== RBM42 proximity partners in etoposide-treated human HCT116 cells (APEX2 labelling) ==

RBM42 is an RNA-binding protein that helps splice and translate CDKN1A, the p53 target gene encoding p21, during the DNA damage response. HCT116 cells carrying APEX2 knocked into the endogenous RBM42 gene, and parental cells as a background control, were treated with etoposide (VP-16). Etoposide is a topoisomerase II poison that causes DNA double-strand breaks. Proteins near RBM42 were then biotinylated by APEX2 and captured with streptavidin from nuclear lysates.

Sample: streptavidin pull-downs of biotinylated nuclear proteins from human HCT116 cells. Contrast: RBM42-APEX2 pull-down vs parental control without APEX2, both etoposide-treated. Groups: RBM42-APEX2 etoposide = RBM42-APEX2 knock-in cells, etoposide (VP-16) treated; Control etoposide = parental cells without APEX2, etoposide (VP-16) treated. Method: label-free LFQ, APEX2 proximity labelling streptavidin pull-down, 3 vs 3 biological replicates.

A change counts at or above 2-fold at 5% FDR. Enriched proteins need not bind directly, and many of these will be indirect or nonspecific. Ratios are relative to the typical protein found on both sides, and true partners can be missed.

Of 1020 proteins tested, 237 were enriched.

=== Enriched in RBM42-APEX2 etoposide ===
TKT (Transketolase) [P29401]: 630×, 3/3 agree; TIAL1 (Nucleolysin TIAR) [Q01085]: 320×, 3/3 agree; SMNDC1 (Survival of motor neuron-related-splicing factor 30) [O75940]: 110×, 3/3 agree; PSME3 (Proteasome activator complex subunit 3) [P61289]: 110×, 3/3 agree; ERH (Enhancer of rudimentary homolog) [P84090]: 51×, 3/3 agree; AHCY (Adenosylhomocysteinase) [P23526]: 50×, 3/3 agree; HNRNPAB (Heterogeneous nuclear ribonucleoprotein A/B) [Q99729]: 44×, 3/3 agree; DDB1 (DNA damage-binding protein 1) [Q16531]: 34×, 3/3 agree; RBBP4 (Histone-binding protein RBBP4) [Q09028]: 32×, 3/3 agree; RBM10 (RNA-binding protein 10) [P98175]: 29×, 3/3 agree; HNRNPA2B1 (Heterogeneous nuclear ribonucleoproteins A2/B1) [P22626]: 26×, 3/3 agree; ZNF207 (BUB3-interacting and GLEBS motif-containing protein ZNF207) [O43670]: 23×, 3/3 agree; PFN1 (Profilin-1) [P07737]: 21×, 3/3 agree; SNRPA (U1 small nuclear ribonucleoprotein A) [P09012]: 19×, 3/3 agree; API5 (Apoptosis inhibitor 5) [Q9BZZ5]: 18×, 3/3 agree; UBA1 (Ubiquitin-like modifier-activating enzyme 1) [P22314]: 18×, 3/3 agree; HNRNPF (Heterogeneous nuclear ribonucleoprotein F) [P52597]: 18×, 3/3 agree; HNRNPL (Heterogeneous nuclear ribonucleoprotein L) [P14866]: 17×, 3/3 agree; LDHB (L-lactate dehydrogenase B chain) [P07195]: 17×, 3/3 agree; ALDOA (Fructose-bisphosphate aldolase A) [P04075]: 16×, 3/3 agree; GSR (Glutathione reductase, mitochondrial) [P00390]: 16×, 3/3 agree; CPNE3 (Copine-3) [O75131]: 14×, 3/3 agree; BUB3 (Mitotic checkpoint protein BUB3) [O43684]: 13×, 3/3 agree; LDHA (L-lactate dehydrogenase A chain) [P00338]: 13×, 3/3 agree; KHSRP (Far upstream element-binding protein 2) [Q92945]: 12×, 3/3 agree; NME2 (Nucleoside diphosphate kinase B) [P22392]: 11×, 3/3 agree; SRSF9 (Serine/arginine-rich splicing factor 9) [Q13242]: 11×, 3/3 agree; PRMT1 (Protein arginine N-methyltransferase 1) [Q99873]: 11×, 3/3 agree; HNRNPA1/HNRNPA1L2 (Heterogeneous nuclear ribonucleoprotein A1) [P09651]: 11×, 3/3 agree.
HNRNPK (Heterogeneous nuclear ribonucleoprotein K) [P61978]: 9.9×, 3/3 agree; HNRNPDL (Heterogeneous nuclear ribonucleoprotein D-like) [O14979]: 9.4×, 3/3 agree; YWHAZ (14-3-3 protein zeta/delta) [P63104]: 8.8×, 3/3 agree; PRDX2 (Peroxiredoxin-2) [P32119]: 8.7×, 3/3 agree; DHX15 (ATP-dependent RNA helicase DHX15) [O43143]: 8.7×, 3/3 agree; PRPF4 (U4/U6 small nuclear ribonucleoprotein Prp4) [O43172]: 8.5×, 3/3 agree; YWHAE (14-3-3 protein epsilon) [P62258]: 8.4×, 3/3 agree; PPM1G (Protein phosphatase 1G) [O15355]: 8.2×, 3/3 agree; HNRNPD (Heterogeneous nuclear ribonucleoprotein D0) [Q14103]: 8.1×, 3/3 agree; TMPO (Lamina-associated polypeptide 2, isoform alpha) [P42166]: 8.1×, 3/3 agree; EMD (Emerin) [P50402]: 7.9×, 3/3 agree; XRCC6 (X-ray repair cross-complementing protein 6) [P12956]: 7.6×, 3/3 agree; HNRNPH3 (Heterogeneous nuclear ribonucleoprotein H3) [P31942]: 7.6×, 3/3 agree; HNRNPA3 (Heterogeneous nuclear ribonucleoprotein A3) [P51991]: 7.5×, 3/3 agree; HNRNPH1 (Heterogeneous nuclear ribonucleoprotein H) [P31943]: 7.3×, 3/3 agree; RPA2 (Replication protein A 32 kDa subunit) [P15927]: 6.7×, 3/3 agree; LASP1 (LIM and SH3 domain protein 1) [Q14847]: 6.2×, 3/3 agree; DYNLL2/DYNLL1 (Dynein light chain 2, cytoplasmic) [Q96FJ2]: 6.1×, 3/3 agree; RPA1 (Replication protein A 70 kDa DNA-binding subunit) [P27694]: 5.8×, 3/3 agree; SF3B4 (Splicing factor 3B subunit 4) [Q15427]: 5.6×, 3/3 agree; MCMBP (Mini-chromosome maintenance complex-binding protein) [Q9BTE3]: 5.6×, 3/3 agree; CNN3 (Calponin-3) [Q15417]: 5.5×, 3/3 agree; PTBP1 (Polypyrimidine tract-binding protein 1) [P26599]: 5.4×, 3/3 agree; XRN2 (5'-3' exoribonuclease 2) [Q9H0D6]: 5.3×, 3/3 agree; HMGB1 (High mobility group protein B1) [P09429]: 5.2×, 3/3 agree; DDX17 (Probable ATP-dependent RNA helicase DDX17) [Q92841]: 5.1×, 3/3 agree; FUS (RNA-binding protein FUS) [P35637]: 4.5×, 3/3 agree; EFTUD2 (116 kDa U5 small nuclear ribonucleoprotein component) [Q15029]: 4.5×, 3/3 agree; PRDX6 (Peroxiredoxin-6) [P30041]: 4.5×, 3/3 agree.
NCBP1 (Nuclear cap-binding protein subunit 1) [Q09161]: 4.4×, 3/3 agree; PRDX1 (Peroxiredoxin-1) [Q06830]: 4.4×, 3/3 agree; POLDIP3 (Polymerase delta-interacting protein 3) [Q9BY77]: 4.3×, 3/3 agree; ANXA1 (Annexin A1) [P04083]: 4.3×, 3/3 agree; PPP1CA (Serine/threonine-protein phosphatase PP1-alpha catalytic subunit) [P62136]: 4.1×, 3/3 agree; HNRNPH2 (Heterogeneous nuclear ribonucleoprotein H2) [P55795]: 4.1×, 3/3 agree; HMGB2 (High mobility group protein B2) [P26583]: 4×, 3/3 agree; MYO5A (Unconventional myosin-Va) [Q9Y4I1]: 4×, 2/2 agree; TRIM72 (Tripartite motif-containing protein 72) [Q6ZMU5]: 4×, 3/3 agree; LGALS1 (Galectin-1) [P09382]: 3.9×, 3/3 agree; EIF5A/EIF5AL1/EIF5A2 (Eukaryotic translation initiation factor 5A-1) [P63241]: 3.9×, 3/3 agree; ZFR (Zinc finger RNA-binding protein) [Q96KR1]: 3.9×, 3/3 agree; PDCD6 (Programmed cell death protein 6) [O75340]: 3.9×, 3/3 agree; KPNA2 (Importin subunit alpha-1) [P52292]: 3.7×, 3/3 agree; GTF2F2 (General transcription factor IIF subunit 2) [P13984]: 3.7×, 3/3 agree; MBNL1 (Muscleblind-like protein 1) [Q9NR56]: 3.7×, 3/3 agree; KHDRBS1 (KH domain-containing, RNA-binding, signal transduction-associated protein 1) [Q07666]: 3.7×, 3/3 agree; RUVBL2 (RuvB-like 2) [Q9Y230]: 3.6×, 3/3 agree; CSTB (Cystatin-B) [P04080]: 3.6×, 3/3 agree; CBX3 (Chromobox protein homolog 3) [Q13185]: 3.6×, 3/3 agree; HNRNPC (Heterogeneous nuclear ribonucleoprotein C) [G3V4C1]: 3.6×, 3/3 agree; PIN1 (Peptidyl-prolyl cis-trans isomerase NIMA-interacting 1) [Q13526]: 3.6×, 2/2 agree; EWSR1 (RNA-binding protein EWS) [Q01844]: 3.5×, 3/3 agree; NUDT21 (Cleavage and polyadenylation specificity factor subunit 5) [O43809]: 3.5×, 3/3 agree; SART1 (U4/U6.U5 tri-snRNP-associated protein 1) [O43290]: 3.4×, 3/3 agree; DDX5 (Probable ATP-dependent RNA helicase DDX5) [P17844]: 3.2×, 3/3 agree; ADAR (Double-stranded RNA-specific adenosine deaminase) [P55265]: 3.2×, 3/3 agree; PCBP1 (Poly(rC)-binding protein 1) [Q15365]: 3.2×, 3/3 agree; ELAVL1 (ELAV-like protein 1) [Q15717]: 3.2×, 3/3 agree.
WDR18 (WD repeat-containing protein 18) [Q9BV38]: 3.1×, 3/3 agree; SFN (14-3-3 protein sigma) [P31947]: 3.1×, 3/3 agree; BCCIP (BRCA2 and CDKN1A-interacting protein) [Q9P287]: 3×, 3/3 agree; PSMD8 (26S proteasome non-ATPase regulatory subunit 8) [P48556]: 3×, 3/3 agree; SFPQ (Splicing factor, proline- and glutamine-rich) [P23246]: 3×, 3/3 agree; FAM98B (Protein FAM98B) [Q52LJ0]: 3×, 3/3 agree; ZC3H14 (Zinc finger CCCH domain-containing protein 14) [Q6PJT7]: 3×, 3/3 agree; MAT2A (S-adenosylmethionine synthase isoform type-2) [P31153]: 2.9×, 3/3 agree; ILF2 (Interleukin enhancer-binding factor 2) [Q12905]: 2.9×, 3/3 agree; RRP9 (U3 small nucleolar RNA-interacting protein 2) [O43818]: 2.8×, 3/3 agree; SRP9 (Signal recognition particle 9 kDa protein) [P49458]: 2.8×, 3/3 agree; CPSF3 (Cleavage and polyadenylation specificity factor subunit 3) [Q9UKF6]: 2.8×, 3/3 agree; ILF3 (Interleukin enhancer-binding factor 3) [Q12906]: 2.8×, 3/3 agree; FUBP3 (Far upstream element-binding protein 3) [Q96I24]: 2.8×, 3/3 agree; PSPC1 (Paraspeckle component 1) [Q8WXF1]: 2.8×, 3/3 agree; USP39 (Ubiquitin carboxyl-terminal hydrolase 39) [Q53GS9]: 2.7×, 3/3 agree; UHRF1 (E3 ubiquitin-protein ligase UHRF1) [Q96T88]: 2.7×, 3/3 agree; DDX39B (Spliceosome RNA helicase DDX39B) [Q13838]: 2.7×, 3/3 agree; CLIC1 (Chloride intracellular channel protein 1) [O00299]: 2.7×, 3/3 agree; PSMD11 (26S proteasome non-ATPase regulatory subunit 11) [O00231]: 2.6×, 3/3 agree; PARP1 (Poly [ADP-ribose] polymerase 1) [P09874]: 2.6×, 3/3 agree; EZR (Ezrin) [P15311]: 2.5×, 3/3 agree; TBL3 (Transducin beta-like protein 3) [Q12788]: 2.5×, 3/3 agree; NSUN5 (28S rRNA (cytosine-C(5))-methyltransferase) [Q96P11]: 2.5×, 3/3 agree; UBE2I (SUMO-conjugating enzyme UBC9) [P63279]: 2.5×, 3/3 agree; HNRNPLL (Heterogeneous nuclear ribonucleoprotein L-like) [Q8WVV9]: 2.5×, 3/3 agree; METAP1 (Methionine aminopeptidase 1) [P53582]: 2.5×, 3/3 agree; HNRNPUL2 (Heterogeneous nuclear ribonucleoprotein U-like protein 2) [Q1KMD3]: 2.5×, 3/3 agree; CCT8 (T-complex protein 1 subunit theta) [P50990]: 2.4×, 3/3 agree.
RFC4 (Replication factor C subunit 4) [P35249]: 2.4×, 3/3 agree; GMPS (GMP synthase [glutamine-hydrolyzing]) [P49915]: 2.4×, 3/3 agree; TPT1 (Translationally-controlled tumor protein) [P13693]: 2.3×, 3/3 agree; TAF15 (TATA-binding protein-associated factor 2N) [Q92804]: 2.3×, 3/3 agree; HSP90AA1 (Heat shock protein HSP 90-alpha) [P07900]: 2.3×, 3/3 agree; RBM26 (RNA-binding protein 26) [Q5T8P6]: 2.3×, 3/3 agree; DNMT1 (DNA (cytosine-5)-methyltransferase 1) [P26358]: 2.3×, 3/3 agree; C1QBP (Complement component 1 Q subcomponent-binding protein, mitochondrial) [Q07021]: 2.3×, 3/3 agree; RPS10/RPS10P5 (Small ribosomal subunit protein eS10) [P46783]: 2.3×, 3/3 agree; CFL1 (Cofilin-1) [P23528]: 2.3×, 3/3 agree; HNRNPR (Heterogeneous nuclear ribonucleoprotein R) [O43390]: 2.2×, 3/3 agree; PCMT1 (Protein-L-isoaspartate(D-aspartate) O-methyltransferase) [P22061]: 2.2×, 3/3 agree; TRIM28 (Transcription intermediary factor 1-beta) [Q13263]: 2.2×, 3/3 agree; CTBP1 (C-terminal-binding protein 1) [Q13363]: 2.2×, 3/3 agree; RBM3 (RNA-binding protein 3) [P98179]: 2.2×, 3/3 agree; RTRAF (RNA transcription, translation and transport factor protein) [Q9Y224]: 2.2×, 3/3 agree; ACP1 (Low molecular weight phosphotyrosine protein phosphatase) [P24666]: 2.2×, 2/2 agree; IMPDH2 (Inosine-5'-monophosphate dehydrogenase 2) [P12268]: 2.2×, 3/3 agree; PCBP2 (Poly(rC)-binding protein 2) [Q15366]: 2.2×, 3/3 agree; NCL (Nucleolin) [P19338]: 2.2×, 3/3 agree; PWP2 (Periodic tryptophan protein 2 homolog) [Q15269]: 2.1×, 3/3 agree; PRR11 (Proline-rich protein 11) [Q96HE9]: 2.1×, 3/3 agree; MKI67 (Proliferation marker protein Ki-67) [P46013]: 2.1×, 3/3 agree; EIF6 (Eukaryotic translation initiation factor 6) [P56537]: 2×, 3/3 agree; NUP35 (Nucleoporin NUP35) [Q8NFH5]: 2×, 3/3 agree.

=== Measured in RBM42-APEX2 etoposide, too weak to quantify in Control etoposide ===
DAZAP1 (DAZ-associated protein 1) [Q96EP5]: 3/3 replicates; SF1 (Splicing factor 1) [Q15637]: 3/3 replicates; ANP32A (Acidic leucine-rich nuclear phosphoprotein 32 family member A) [P39687]: 3/3 replicates; GSTP1 (Glutathione S-transferase P) [P09211]: 3/3 replicates; CSTF1 (Cleavage stimulation factor subunit 1) [Q05048]: 3/3 replicates; SMU1 (WD40 repeat-containing protein SMU1) [Q2TAY7]: 3/3 replicates; LSM3 (U6 snRNA-associated Sm-like protein LSm3) [P62310]: 3/3 replicates; HDGF (Hepatoma-derived growth factor) [P51858]: 3/3 replicates; IK (Protein Red) [Q13123]: 3/3 replicates; PSME1 (Proteasome activator complex subunit 1) [Q06323]: 3/3 replicates; ANXA7 (Annexin A7) [P20073]: 3/3 replicates; TCEA1 (Transcription elongation factor A protein 1) [P23193]: 3/3 replicates; LSM6 (U6 snRNA-associated Sm-like protein LSm6) [P62312]: 3/3 replicates; RNMT (mRNA cap guanine-N(7) methyltransferase) [O43148]: 3/3 replicates; CACYBP (Calcyclin-binding protein) [Q9HB71]: 3/3 replicates.
SEPHS1 (Selenide, water dikinase 1) [P49903]: 3/3 replicates; PPP1R8 (Nuclear inhibitor of protein phosphatase 1) [Q12972]: 3/3 replicates; PPP2CA/PPP2CB (Serine/threonine-protein phosphatase 2A catalytic subunit alpha isoform) [P67775]: 3/3 replicates; ANXA11 (Annexin A11) [P50995]: 3/3 replicates; ANP32E (Acidic leucine-rich nuclear phosphoprotein 32 family member E) [Q9BTT0]: 3/3 replicates; CSTF3 (Cleavage stimulation factor subunit 3) [Q12996]: 3/3 replicates; SNRPB2 (U2 small nuclear ribonucleoprotein B'') [P08579]: 3/3 replicates; MAPRE1 (Microtubule-associated protein RP/EB family member 1) [Q15691]: 3/3 replicates; DNAJC8 (DnaJ homolog subfamily C member 8) [O75937]: 3/3 replicates; LSM2 (U6 snRNA-associated Sm-like protein LSm2) [Q9Y333]: 3/3 replicates; JUNB (Transcription factor JunB) [P17275]: 3/3 replicates; RBM8A (RNA-binding protein 8A) [Q9Y5S9]: 3/3 replicates; ANP32B (Acidic leucine-rich nuclear phosphoprotein 32 family member B) [Q92688]: 3/3 replicates; NOSIP (Nitric oxide synthase-interacting protein) [Q9Y314]: 3/3 replicates; MSI2 (RNA-binding protein Musashi homolog 2) [Q96DH6]: 3/3 replicates.
LSM8 (U6 snRNA-associated Sm-like protein LSm8) [O95777]: 3/3 replicates; PSME2 (Proteasome activator complex subunit 2) [Q9UL46]: 3/3 replicates; PAPSS1 (Bifunctional 3'-phosphoadenosine 5'-phosphosulfate synthase 1) [O43252]: 3/3 replicates; PPIE (Peptidyl-prolyl cis-trans isomerase E) [Q9UNP9]: 3/3 replicates; FAM50A (Protein FAM50A) [Q14320]: 3/3 replicates; CTNNBL1 (Beta-catenin-like protein 1) [Q8WYA6]: 3/3 replicates; SF3A3 (Splicing factor 3A subunit 3) [Q12874]: 3/3 replicates; PLRG1 (Pleiotropic regulator 1) [O43660]: 3/3 replicates; STIP1 (Stress-induced-phosphoprotein 1) [P31948]: 3/3 replicates; EIF4H (Eukaryotic translation initiation factor 4H) [Q15056]: 3/3 replicates; CSTF2/CSTF2T (Cleavage stimulation factor subunit 2) [P33240]: 3/3 replicates; RNH1 (Ribonuclease inhibitor) [P13489]: 3/3 replicates; CWF19L1 (CWF19-like protein 1) [Q69YN2]: 3/3 replicates; ACTL6A (Actin-like protein 6A) [O96019]: 3/3 replicates; PPA1 (Inorganic pyrophosphatase) [Q15181]: 3/3 replicates.
CELF1 (CUGBP Elav-like family member 1) [Q92879]: 3/3 replicates; YWHAB (14-3-3 protein beta/alpha) [P31946]: 3/3 replicates; NUDCD1 (NudC domain-containing protein 1) [Q96RS6]: 3/3 replicates; CKB (Creatine kinase B-type) [P12277]: 3/3 replicates; NELFE (Negative elongation factor E) [P18615]: 3/3 replicates; FKBP4 (Peptidyl-prolyl cis-trans isomerase FKBP4) [Q02790]: 3/3 replicates; CDC37 (Hsp90 co-chaperone Cdc37) [Q16543]: 3/3 replicates; SUGT1 (Protein SGT1 homolog) [Q9Y2Z0]: 3/3 replicates; PARN (Poly(A)-specific ribonuclease PARN) [O95453]: 3/3 replicates; PSMD4 (26S proteasome non-ATPase regulatory subunit 4) [P55036]: 3/3 replicates; GSTO1 (Glutathione S-transferase omega-1) [P78417]: 3/3 replicates; DPY30 (Protein dpy-30 homolog) [Q9C005]: 3/3 replicates; STRAP (Serine-threonine kinase receptor-associated protein) [Q9Y3F4]: 3/3 replicates; RBM42 (RNA-binding protein 42) [Q9BTD8]: 3/3 replicates; ALKBH5 (RNA demethylase ALKBH5) [Q6P6C2]: 3/3 replicates.
NCOA5 (Nuclear receptor coactivator 5) [Q9HCD5]: 3/3 replicates; WDR43 (WD repeat-containing protein 43) [Q15061]: 3/3 replicates; RBM17 (Splicing factor 45) [Q96I25]: 3/3 replicates; ELOB (Elongin-B) [Q15370]: 3/3 replicates; PFN2 (Profilin) [C9J0J7]: 3/3 replicates; PLIN3 (Perilipin-3) [O60664]: 3/3 replicates; PQBP1 (Polyglutamine-binding protein 1) [O60828]: 3/3 replicates; THOC6 (THO complex subunit 6) [Q86W42]: 3/3 replicates; SARNP (SAP domain-containing ribonucleoprotein) [P82979]: 3/3 replicates; NFYC (Nuclear transcription factor Y subunit gamma) [Q13952]: 3/3 replicates; RBM22 (Pre-mRNA-splicing factor RBM22) [Q9NW64]: 3/3 replicates; NPLOC4 (Nuclear protein localization protein 4 homolog) [Q8TAT6]: 3/3 replicates; LANCL1 (Glutathione S-transferase LANCL1) [O43813]: 3/3 replicates; TIA1 (TIA1 cytotoxic granule associated RNA binding protein) [C9JTN7]: 3/3 replicates; CDKN2AIP (CDKN2A-interacting protein) [Q9NXV6]: 3/3 replicates.
LSM4 (U6 snRNA-associated Sm-like protein LSm4) [Q9Y4Z0]: 3/3 replicates; PPIH (Peptidyl-prolyl cis-trans isomerase H) [O43447]: 3/3 replicates; JPT2 (Jupiter microtubule associated homolog 2) [Q9H910]: 3/3 replicates; DCAF7 (DDB1- and CUL4-associated factor 7) [P61962]: 3/3 replicates; EXOSC3 (Exosome complex component RRP40) [Q9NQT5]: 3/3 replicates; RBM5 (RNA-binding protein 5) [P52756]: 3/3 replicates; CARM1 (Histone-arginine methyltransferase CARM1) [Q86X55]: 3/3 replicates; SS18 (Protein SSXT) [Q15532]: 3/3 replicates; HPRT1 (Hypoxanthine-guanine phosphoribosyltransferase) [P00492]: 3/3 replicates; S100A11 (Protein S100-A11) [P31949]: 3/3 replicates; PAXX (Protein PAXX) [Q9BUH6]: 3/3 replicates; MYCBP (c-Myc-binding protein) [Q99417]: 3/3 replicates; CBX1 (Chromobox protein homolog 1) [P83916]: 3/3 replicates; FBXO22 (F-box only protein 22) [Q8NEZ5]: 3/3 replicates; APEX1 (DNA repair nuclease/redox regulator APEX1) [P27695]: 3/3 replicates.
TEAD1 (Transcriptional enhancer factor TEF-1) [P28347]: 3/3 replicates; SAP30BP (SAP30-binding protein) [Q9UHR5]: 3/3 replicates; ZGPAT (Zinc finger CCCH-type with G patch domain-containing protein) [Q8N5A5]: 3/3 replicates; OTUB1 (Ubiquitin thioesterase OTUB1) [Q96FW1]: 3/3 replicates; TRIR (Telomerase RNA component interacting RNase) [Q9BQ61]: 3/3 replicates; CDC40 (Pre-mRNA-processing factor 17) [O60508]: 3/3 replicates.

The enriched set is dominated by spliceosome and mRNA-processing proteins, including SMNDC1 (SPF30), U1 snRNP protein SNRPA, PLRG1, RBM17, SF1, SMU1, LSm3 and LSm6, and the cleavage factor CSTF1. The replication protein RPA2 also appears. Proximity labelling captures neighbours and not only direct binders, and abundant glycolytic and metabolic enzymes such as transketolase, aldolase and lactate dehydrogenase rank high, which probably reflects labelling of abundant proteins in a crude nuclear fraction.